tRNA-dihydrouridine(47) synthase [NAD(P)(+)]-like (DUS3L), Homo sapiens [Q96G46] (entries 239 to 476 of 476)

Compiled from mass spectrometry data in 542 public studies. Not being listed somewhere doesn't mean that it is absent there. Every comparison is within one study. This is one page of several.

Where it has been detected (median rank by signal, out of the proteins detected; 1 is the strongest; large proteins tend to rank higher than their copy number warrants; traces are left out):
* T cells	#3000 of 4800 (4 studies, 2300 to 3300)
* bone marrow plasma cells	#3300 of 5900 (1 study)
* MDA-MB-468 cells	#3900 of 8200 (2 studies)
* neuroblastoma cells	#2700 of 3800 (1 study)
* WaGa cells (Homo sapiens with Merkel cell polyomavirus)	#2800 of 4200 (1 study)
* SK-N-SH cells (Homo sapiens with Severe acute respiratory syndrome coronavirus 2)	#2900 of 4600 (1 study)
* mesenchymal stem cells	#3700 of 7200 (2 studies, 2900 to 4500)
* DKFZ-BT40 cells	#3300 of 5600 (1 study)
* HMy2.C1R cells	#3800 of 7700 (1 study)
* peripheral blood mononuclear cells	#3500 of 6300 (1 study)
* naive T cells	#3200 of 5400 (1 study)
* Caco-2 cells (Homo sapiens with Severe acute respiratory syndrome coronavirus 2)	#3400 of 6100 (2 studies, 2200 to 4700)
* skin fibroblasts	#3600 of 6500 (2 studies, 2700 to 4400)
* WM239A cells	#3700 of 7200 (1 study)
* SUM159PT cells	#3600 of 6400 (3 studies, 860 to 4100)
* OE33 cells	#3300 of 5500 (1 study)
* NT2-D1 cells	#3100 of 4800 (1 study)
* colon organoids	#3900 of 7500 (1 study)
* AMO-1 cells	#3200 of 5300 (1 study)
* A549 cells	#3800 of 7100 (16 studies, middle half 3500 to 4100)
* renal proximal tubular epithelial cells	#3900 of 7500 (1 study)
* tumor	#3500 of 6200 (1 study)
* liver endothelial cells	#4200 of 8400 (1 study)
* neurons	#3400 of 5800 (1 study)
* urothelial cells	#3900 of 7500 (1 study)
* pelvis	#3300 of 5400 (1 study)
* HFFF-TERT fibroblasts (Homo sapiens with human cytomegalovirus)	#3400 of 5800 (1 study)
* renal proximal tubular epithelial cells (Homo sapiens with BK polyomavirus)	#3900 of 7500 (1 study)
* MCF-7 cells	#4000 of 7600 (10 studies, middle half 3900 to 4300)
* KM12 cells	#3700 of 6700 (1 study)
* EGI-1 cells	#3500 of 5800 (1 study)
* SK-MEL-239 cells	#3100 of 4700 (1 study)
* SU.86.86 cells	#4100 of 7900 (1 study)
* KMS-34 cells	#3100 of 4700 (1 study)
* HUVEC	#4200 of 8500 (3 studies, 3700 to 6100)
* neural stem cells	#4200 of 8400 (2 studies, 3800 to 4600)
* double-positive cells	#3500 of 5800 (1 study)
* TT cells	#4200 of 8100 (1 study)
* 22Rv1 cells	#3300 of 5200 (7 studies, 1600 to 4100)
* lentoid bodies	#4400 of 8700 (1 study)
* A431 cells	#4200 of 8000 (2 studies, 4100 to 4200)
* Huh7 cells (Homo sapiens with Severe acute respiratory syndrome coronavirus 2)	#3600 of 5900 (2 studies, 2600 to 4600)
* CD8+ CAR-T cells	#3800 of 6400 (1 study)
* NCI-H292 cells	#3700 of 6000 (1 study)
* LPS141 cells	#3900 of 6600 (1 study)
* kidney tubular epithelial cells	#4600 of 9200 (1 study)
* colon cancer cells	#3700 of 6100 (1 study)
* HT-29 cells	#4300 of 8300 (4 studies, 3800 to 5400)
* 293T cells (Homo sapiens with Severe acute respiratory syndrome coronavirus 2)	#4200 of 7600 (1 study)
* urothelial cells (Homo sapiens with BK polyomavirus)	#4100 of 7500 (1 study)
* 293T cells	#4200 of 7600 (1 study)
* BJ-5ta cells	#3900 of 6400 (1 study)
* K029A cells	#3900 of 6600 (1 study)
* A-498 cells	#4200 of 7400 (1 study)
* HCT-15 cells	#3700 of 5900 (2 studies, 3300 to 4200)
* cardiac endothelial cells	#4500 of 8400 (1 study)
* AGS cells	#3900 of 6400 (2 studies, 3200 to 4600)
* ovarian tumor	#4700 of 8900 (1 study)
* KYSE-270 cells	#4500 of 8300 (1 study)
* induced pluripotent stem cells	#4400 of 7800 (11 studies, middle half 3700 to 4800)
* induced neurons	#4400 of 7600 (3 studies, 3400 to 4600)
* MCF7 and T47D cells	#4300 of 7400 (1 study)
* placenta barrier model	#4200 of 7000 (1 study)
* cerebral organoids	#4400 of 7700 (2 studies, 4000 to 4800)
* HUVEC-CS cells	#3900 of 5900 (1 study)
* H441 cells	#4400 of 7700 (2 studies, 3800 to 5100)
* A549 cells (Homo sapiens with Human adenovirus C serotype 5)	#3800 of 5600 (1 study)
* fibroblasts (Homo sapiens with human cytomegalovirus)	#4100 of 6600 (1 study)
* HFFF2 cells	#4200 of 6700 (1 study)
* BT-20 cells	#4600 of 8100 (1 study)
* choroid plexus organoids	#4100 of 6300 (1 study)
* testis	#3900 of 5700 (1 study)
* HPAC cells	#4000 of 6100 (1 study)
* liver sinusoidal endothelial cells	#4300 of 6800 (1 study)
* AsPC-1 cells	#4200 of 6700 (1 study)
* MAST109 cells	#4800 of 8700 (1 study)
* memory T cells	#3800 of 5500 (1 study)
* Huh7 cells (Homo sapiens with SARS coronavirus)	#4200 of 6500 (1 study)
* microglia	#4400 of 7200 (1 study)
* cholangiocytes	#4500 of 7500 (1 study)
* OVCAR-3 cells	#4900 of 8700 (2 studies, 4800 to 4900)
* blood outgrowth endothelial cells	#4800 of 8300 (1 study)
* A549-ACE2 cells (Homo sapiens with Severe acute respiratory syndrome-related coronavirus)	#3900 of 5700 (1 study)
* vertebra	#4000 of 5700 (1 study)
* PANC-1 cells	#4800 of 8200 (2 studies, 4400 to 5200)
* hESC-derived organoids	#4500 of 7200 (1 study)
* iPSC-derived macrophages	#5100 of 9100 (1 study)
* fibroblasts	#4600 of 7300 (3 studies, 4100 to 4600)
* fibroblasts (Homo sapiens with Murine respirovirus)	#4600 of 7300 (1 study)
* ARPE-19 cells	#4900 of 8300 (1 study)
* COR-L24 cells	#5000 of 8500 (1 study)
* glioblastoma cells	#5000 of 8700 (2 studies, 3000 to 7000)
* umbilical vein endothelial cells	#4400 of 6500 (1 study)
* Mast97 cells	#5100 of 8700 (1 study)
* synovial membrane	#4600 of 7000 (1 study)
* BT-474 cells	#4900 of 8000 (2 studies, 3900 to 5900)
* prostate cancer organoids	#4600 of 7100 (1 study)
* mesangial cells	#4600 of 6800 (1 study)
* T47D cells	#4600 of 6900 (1 study)
* MFM223 and MDA-MB-231 cells	#4600 of 6900 (1 study)
* iPSC-derived cardiomyocytes	#4500 of 6500 (3 studies, 4100 to 5300)
* Huh7 cells (Homo sapiens with MERS coronavirus)	#4600 of 6900 (1 study)
* jejunal enteroids	#4600 of 6700 (1 study)
* lung	#5600 of 9800 (2 studies, 4800 to 6500)
* LNCaP AI cells	#4700 of 6700 (1 study)
* liver metastasis	#4800 of 7000 (1 study)
* retinal pigment epithelium	#4900 of 7100 (1 study)
* VCaP cells	#4900 of 7100 (1 study)
* iPSC-derived neural cells	#5300 of 8300 (1 study)
* KCNR cells	#5600 of 8700 (1 study)
* colorectal tumor	#6600 of 10000 (1 study)

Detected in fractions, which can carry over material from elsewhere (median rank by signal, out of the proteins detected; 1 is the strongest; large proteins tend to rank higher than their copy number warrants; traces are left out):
* K562 cells, NP-40-soluble fraction	#1500 of 5400 (1 study)

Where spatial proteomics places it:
* cytosol	U2OS cells, Flp-In 293 cells, HEK293 cells, SGBS adipocytes, CFBE41o- cells, A549 cells
* nucleus	NCI-H1568 cells, NCI-H1975 cells, NCI-H2009 cells, NCI-H727 cells

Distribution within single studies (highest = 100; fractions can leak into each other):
* haematopoietic and lymphoid cancer cell lines 100, skin cancer cell lines 68, pleura cancer cell lines 61, large intestine cancer cell lines 60, down to endometrium cancer cell lines 32
* MDA-MB-157 cells 100, CAL-51 cells 91, SUM149PT cells 73, HCC1419 cells 70, down to MCF7 cells 47
* HCC2157 cells 100, BT-549 cells 80, MDA-MB-231 cells 77, HCC1937 cells 70, down to MDA-MB-453 cells 47
* OCI-AML5 cells 100, UT-7 cells 94, HL-60 cells 92, PL-21 cells 78, down to SET-2 cells 28
* A375 cells 100, RPMI-7951 cells 74, G-361 cells 62, SK-MEL-1 cells 60, down to SH-4 cells 40
* PEER cells 100, HPB-ALL cells 86, BE-13 cells 84, ALL-SIL cells 84, down to Kasumi-9 cells 33
* Jurkat cells 100, HEK293T cells 63, SK-N-AS cells 43, CAL-33 cells 35
* HEK293T cells 100, HCT116 cells 66, U2OS cells 49, RPE1 cells 35
* HuH-1 cells 100, Hep3B cells 63, HuH-6 cells 49, HepG2 cells 48, down to PH5CH hepatocytes 12
* NCI-H1975 cells 100, K562 cells 98, SK-MEL-2 cells 97, NCI-H2030 cells 81, down to MCF7 cells 14
* MIA PaCa-2 cells 100, Panc 10.05 cells 89, SW1990 cells 59, HPAC cells 27, down to PANC-1 cells 17
* K562 cells 100, HEK293 cells 63, RKO cells 53, LNCaP cells 49, down to A549 cells 10
* HuH-1 cells 100, Hep3B cells 63, Huh-6 cells 49, HepG2 cells 48, down to PH5CM-LTb1 cells 8
* MOLM-16 cells 100, NOMO-1 cells 47, K562 cells 34

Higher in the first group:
* EBV infection (2 days) vs uninfected [primary B cells isolated from human peripheral blood and cultured]: 1.6× (n=3)
* EBV infection (4 days) vs uninfected [primary B cells isolated from human peripheral blood and cultured]: 1.6× (n=3)
* EBV infection (7 days) vs uninfected [primary B cells isolated from human peripheral blood and cultured]: 1.4× (n=3)
* triple-negative breast tumor vs matched adjacent non-tumor tissue [surgically resected breast tissue from patients with triple-negative breast cancer]: 1.9× (n=9)
* heat shock vs control [crude chromatin fraction of human HEK293 cells]: 5.5× (n=3)
* heat shock followed by recovery vs control [crude chromatin fraction of human HEK293 cells]: 4.7× (n=3)
* AAV5 triple transfection (72 h) vs mock transfection [human FreeStyle 293-F (HEK293) suspension cells]: 1.9× (n=3)
* hypoxia (1% O2, 1 week) vs normoxia (21% O2) [human HEK293 wild-type cells]: 1.7× (n=3)
* day 3 vs day 0 of doxycycline-induced NGN3 differentiation [human NGN3-inducible iPSC-derived neurons (NGN3m line) differentiated in culture]: 1.8× (n=3)
* chronic BRAF-inhibitor resistant vs parental, both DMSO-treated [human K029A melanoma cells]: 1.4× (n=3)
* imatinib-resistant ImR vs parental K562, both drug-free [human K562 chronic myeloid leukemia cells and their imatinib-resistant derivative ImR]: 1.3× (n=4)
* hepatocellular carcinoma tumor vs adjacent non-tumor tissue [liver tissue from patients with hepatocellular carcinoma]: 2.1× (n=124)
* actinomycin D (18 h) vs untreated [human MDA-MB-231 breast cancer cells]: 1.6× (n=5)
* 5 uM brequinar (7 days) vs DMSO [human PaTu-8902 pancreatic cancer cells]: 1.5× (n=3)
* rosiglitazone vs DMSO (8 days) [in vitro differentiated human SGBS adipocytes]: 1.5× (n=3)

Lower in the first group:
* 6 Gy irradiation (48 h) vs untreated, in PBRM1 knockout cells [human 1BR3-hTERT immortalized fibroblasts]: 1.4× (n=2)
* riboflavin-deficient vs 1 µM riboflavin medium, 24 h [human A375 melanoma cells]: 2.3× (n=5)
* riboflavin-deficient vs 1 µM riboflavin medium, 96 h [human A375 melanoma cells]: 4.2× (n=5)
* riboflavin-deficient vs 1 µM riboflavin medium, 144 h [human A375 melanoma cells]: 8.6× (n=5)
* cortical organoids (IDMA medium) vs undifferentiated iPSCs [10-week cortical organoids differentiated from human induced pluripotent stem cells vs human induced pluripotent stem cells (UCLiOO017-A-1 line)]: quantified only in iPSC (n=3)
* FBL knockdown vs scrambled control, 96 h [cultured human cells]: 1.4× (n=3)
* 5 µM FRB44 vs untreated [patient-derived GNS166 glioma stem cells cultured as adherent neural stem cell cultures]: 1.6× (n=4)
* 5 µM FRB56 vs untreated [patient-derived GNS166 glioma stem cells cultured as adherent neural stem cell cultures]: 1.8× (n=4)
* YRDC knockdown vs control knockdown, both in high threonine medium [human GSC456 glioblastoma stem cells]: 1.3× (n=4)
* chronic heat stress 39 °C for 4 days vs 37 °C, wild type [human HEK293T cells]: 2.1× (n=3)
* chronic heat stress 39 °C for 1 day vs 37 °C, Hsp90α knockout [human HEK293T cells]: 1.7× (n=3)
* chronic heat stress 39 °C for 4 days vs 37 °C, Hsp90α knockout [human HEK293T cells]: 1.7× (n=3)
* chronic heat stress 39 °C for 1 day vs 37 °C, Hsp90β knockout [human HEK293T cells]: 1.6× (n=3)
* chronic heat stress 39 °C for 4 days vs 37 °C, Hsp90β knockout [human HEK293T cells]: 1.9× (n=3)
* cysteine-free medium vs complete medium (24 h) [human HEK293T cells]: 1.7× (n=4)
* 14 days on 2D polystyrene vs day 0 [CD34-positive hematopoietic stem cells from mobilized peripheral blood of healthy donors, expanded in vitro]: 1.9× (n=4)
* 14 days on 3D PDMS scaffolds vs day 0 [CD34-positive hematopoietic stem cells from mobilized peripheral blood of healthy donors, expanded in vitro]: 2.1× (n=4)
* sodium butyrate (0.5 mM, 5 days) vs undifferentiated [human HL-60 clone 15 cells]: 2.2× (n=4)
* sodium butyrate plus IL-5 (5 days) vs undifferentiated [human HL-60 clone 15 cells]: 1.6× (n=4)
* day 7 vs day 0 of differentiation [human imBMEP-A immortalized bone marrow erythroid progenitor cells]: 2.5× (n=8)
* Ngn2-induced neurons (18 days) vs hiPSCs [human hiPSC-derived Ngn2-induced neurons vs human hiPSCs]: 2× (n=2)
* ATG12 knockout vs wild type [day-12 induced neurons derived from human H9 embryonic stem cells]: 1.6× (n=3)
* iPSC 201B7 vs parental dermal fibroblasts [human induced pluripotent stem cells 201B7 vs human dermal fibroblasts HDF1388 in culture]: 1.6× (n=3)
* iPSC-derived endothelial cells (day 21) vs undifferentiated iPSCs [human iPSC-derived endothelial cells vs human induced pluripotent stem cells]: 3.2× (n=3)
* day 17 of differentiation vs day 0 [human induced pluripotent stem cells differentiated into keratinocytes in culture]: 1.5× (n=5)
* day 7 of neuronal differentiation vs undifferentiated iPSCs [human KOLF2.1J iPSCs differentiated into neurons in culture]: 1.7× (n=5)
* day 10 of neuronal differentiation vs undifferentiated iPSCs [human KOLF2.1J iPSCs differentiated into neurons in culture]: 2.1× (n=5)
* day 14 of neuronal differentiation vs undifferentiated iPSCs [human KOLF2.1J iPSCs differentiated into neurons in culture]: 2.3× (n=5)
* day 21 of neuronal differentiation vs undifferentiated iPSCs [human KOLF2.1J iPSCs differentiated into neurons in culture]: 2.4× (n=5)
* day 28 of neuronal differentiation vs undifferentiated iPSCs [human KOLF2.1J iPSCs differentiated into neurons in culture]: 2.5× (n=5)
* day 5 vs day 3 of doxycycline-induced NGN3 differentiation [human NGN3-inducible iPSC-derived neurons (NGN3m line) differentiated in culture]: 2.6× (n=3)
* day 7 of differentiation vs day 0 iPSCs [human Ff-I01 iPSCs differentiated into hepatocyte-like cells in 2D culture]: 1.5× (n=3)
* day 9 of differentiation vs day 0 iPSCs [human Ff-I01 iPSCs differentiated into hepatocyte-like cells in 2D culture]: 1.8× (n=3)
* day 11 of differentiation vs day 0 iPSCs [human Ff-I01 iPSCs differentiated into hepatocyte-like cells in 2D culture]: 2.3× (n=3)
* day 13 of differentiation vs day 0 iPSCs [human Ff-I01 iPSCs differentiated into hepatocyte-like cells in 2D culture]: 2.9× (n=3); this study has 2 more such comparisons
* differentiation day 4 (96 h) vs proliferating myoblasts (day -1) [immortalized human KM155C25 skeletal muscle satellite cells]: 1.4× (n=3)
* 10 nM R1881 vs ethanol vehicle [human LNCaP cells grown in charcoal-stripped serum medium]: 1.5× (n=3)
* day 15 of differentiation vs day 0, wild type [human LUHMES cells differentiated towards neurons in culture]: 4.9× (n=3)
* TGF-β1 (10 days) vs untreated [human MCF10A cells]: 1.8× (n=2)
* STARD7 shRNA knockdown vs control shRNA [human MCF7 breast cancer cells]: 1.6× (n=3)
* long-term estrogen-deprived (LTED) vs parental, both serum-starved and unstimulated [human MCF7 breast cancer cells]: 2.1× (n=3)
* long-term estrogen-deprived (LTED) cells in their own estrogen-free medium vs parental cells in normal medium [human MCF7 breast cancer cells]: 2.8× (n=3)
* long-term estrogen deprivation vs parental regular medium [human MCF7 breast cancer cells]: 2.3× (n=3)
* palbociclib (7 days) vs DMSO, in serum-containing medium [human MDA-MB-231 breast cancer cells]: 1.8× (n=2)
* palbociclib (7 days) vs DMSO, serum-free medium for the last 24 h [human MDA-MB-231 breast cancer cells]: 1.8× (n=3)
* compound T (48 h) vs DMSO [human PC3 cells]: 1.5× (n=3)
* day 3 vs day 0 of neuronal induction, 2D culture [human ReNcell neural stem cells differentiated into neurons]: 1.4× (n=2)
* day 8 vs day 0 of neuronal induction, 2D culture [human ReNcell neural stem cells differentiated into neurons]: 2.1× (n=2)
* day 18 vs day 0 of neuronal induction, 2D culture [human ReNcell neural stem cells differentiated into neurons]: 1.7× (n=2)
* day 3 vs day 0 of neuronal induction, 3D culture [human ReNcell neural stem cells differentiated into neurons]: 1.6× (n=2); this study has 2 more such comparisons
* differentiated vs undifferentiated, wild type [human SH-SY5Y neuroblastoma cells]: 1.7× (n=3)
* retinoic acid in 10% FBS for 6 days vs undifferentiated [human SH-SY5Y neuroblastoma cells]: 2.1× (n=3)
* differentiation for 10 days vs undifferentiated, wild type [human SH-SY5Y neuroblastoma cells]: 1.6× (n=3)
* PMA-differentiated M0 macrophages vs undifferentiated THP-1 monocytes [PMA-differentiated human THP-1 macrophages vs human THP-1 cells]: 1.9× (n=3)
* 39 °C vs 37 °C in non-silencing control cells [human U-2 OS osteosarcoma cells]: quantified only in control 37 °C (n=4)
* aging vs control [human WI-38 fibroblast cells]: 2.3×

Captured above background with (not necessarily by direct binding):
* anti-CCT3 IP vs mock IgG IP, nuclear fraction [pull-downs from the nuclear fraction of DSP-crosslinked human HEK293-F cells]: quantified only in nucleus CCT3 (n=4)
* TwinStrep-AMPK alpha1 pull-down vs vector control pull-down [Strep affinity pull-downs from human HEK293T cells]: 14× (n=3)
* NUDT5-3xFlag pull-down vs untagged control pull-down [anti-FLAG pull-downs from human HEK293T cells]: 2.5× (n=3, technical repeats)
* NUDT5 Y74F-3xFlag pull-down vs untagged control pull-down [anti-FLAG pull-downs from human HEK293T cells]: 2.4× (n=3, technical repeats)
* MYB ChIP vs IgG ChIP, both DMSO-treated [ChIP pull-downs of crosslinked chromatin from human Jurkat cells]: 5.3× (n=4)
* MYB ChIP vs IgG ChIP, both dTAG-treated [ChIP pull-downs of crosslinked chromatin from human Jurkat cells]: 6.3× (n=4)
* endocytosed biotinylated capture vs control capture, hypoxia [streptavidin pull-downs from patient-derived glioblastoma culture U3017MG]: quantified only in Endocytosed hypoxia (n=3)
* TurboID-TRIM52 pull-down vs TurboID-EGFP pull-down, both with epoxomicin [streptavidin pull-downs of biotinylated proteins from human RKO cells expressing TurboID-TRIM52 vs streptavidin pull-downs of biotinylated proteins from human RKO cells expressing TurboID-EGFP]: 7.6× (n=3)
* surface-biotinylated capture vs control capture, normoxia [streptavidin pull-downs from human U87MG glioma cells]: 4.5× (n=3)
* endocytosed biotinylated capture vs control capture, normoxia [streptavidin pull-downs from human U87MG glioma cells]: 2.9× (n=3)

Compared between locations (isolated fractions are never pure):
* blood outgrowth endothelial cells vs umbilical vein endothelial cells, both untreated [Homo sapiens]: 1.8× lower (n=3)
* nucleus vs cytosol, resting cells [Homo sapiens CD4+ T cells]: 2× lower (n=3)
* membrane/organelle fraction vs cytosol, resting cells [Homo sapiens CD4+ T cells]: 1.3× lower (n=3)
* microsomes vs cell lysate [human HEK293T cells expressing cleavable epitope-tagged REEP5]: 1.3× lower (n=3)
* HepG2 cells vs PH5CH hepatocytes [Homo sapiens]: 4× higher (n=3)
* HLE cells vs PH5CH hepatocytes [Homo sapiens]: 2.9× higher (n=3)
* HT-29 cells vs iPSCs [Homo sapiens]: 1.3× higher (n=3)
* hiPS cells vs HEK293 cells, both carrying inducible KRAB-dCas9 [Homo sapiens]: 9.9× lower (n=3)
* nucleus vs whole cell input [human neural stem cells]: 1.5× lower (n=4)
* nucleus vs cytosol [human neural stem cells]: 1.9× lower (n=4)
* hSYN1::dTomato+ neurons vs SOX2::EGFP+ progenitors at day 40 [Homo sapiens]: 1.3× lower (n=3)
* PC3 vs 22RV1 cells, both vehicle controls in full medium [Homo sapiens]: 2× higher (n=2)

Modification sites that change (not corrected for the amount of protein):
* K101 acetylation (Q96G46): MS-275 (3 µM, 24 h) vs untreated [human HAP1 cells]: 1.5× lower (n=3)
* K298 acetylation (Q96G46): KANSL2 knockout vs wild type [human JJN3 multiple myeloma cells]: 1.5× higher (n=4)
* K31 acetylation (Q96G46): MS-275 (3 µM, 24 h) vs untreated [human HAP1 cells]: 1.4× lower (n=3)
* K52 acetylation (Q96G46): MS-275 (3 µM, 24 h) vs untreated [human HAP1 cells]: 1.5× lower (n=3)
* K52 acetylation (Q96G46): HDAC3 knockout with catalytically inactive HDAC3 vs wild type [human HAP1 cells]: 1.6× lower (n=3)
* K73 acetylation (Q96G46): MS-275 (3 µM, 24 h) vs untreated [human HAP1 cells]: 1.3× lower (n=3)
* S236 phosphorylation (Q96G46): 10% serum (10 min) vs untreated [human BT-474 cells]: 44× higher (n=4)
* S236 phosphorylation (Q96G46): 10% serum (10 min) vs untreated [human cardiac myocytes (HCM) in culture]: 280× higher (n=4)
* S236 phosphorylation (Q96G46): 10% serum (10 min) vs untreated [human DLD-1 cells]: 55× higher (n=4)
* S236 phosphorylation (Q96G46): USP7 inhibitor (4 h) vs untreated [human retinal pigment epithelial cells]: 1.3× lower (n=2)
* S236 phosphorylation (Q96G46): okadaic acid vs untreated [human retinal pigment epithelial cells]: 1.5× lower (n=3)
* T240 phosphorylation (Q96G46): 10% serum (10 min) vs untreated [human cardiac myocytes (HCM) in culture]: 17× higher (n=4)
* T240 phosphorylation (Q96G46): 10% serum (10 min) vs untreated [human MIA PaCa-2 cells]: 43× lower (n=4)
* T273 phosphorylation (Q96G46): 10% serum (10 min) vs untreated [human BT-474 cells]: 1.6× lower (n=4)
* T273 phosphorylation (Q96G46): 10% serum (10 min) vs untreated [human cardiac myocytes (HCM) in culture]: 55× lower (n=4)
* T273 phosphorylation (Q96G46): 10% serum (10 min) vs untreated [human DLD-1 cells]: 2× lower (n=4)
* T273 phosphorylation (Q96G46): 10% serum (10 min) vs untreated [human HaCaT cells]: 1.5× lower (n=4)